# LOC106577007 Multiple inositol polyphosphate phosphatase 1, Salmo salar

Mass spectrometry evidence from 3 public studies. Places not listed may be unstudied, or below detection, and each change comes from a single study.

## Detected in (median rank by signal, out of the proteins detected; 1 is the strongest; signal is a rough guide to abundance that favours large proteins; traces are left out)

- blood plasma  rank 160 of 370 (1 study)
- blood serum  rank 210 of 440 (1 study)
- pituitary gland  rank 4800 of 9400 (1 study)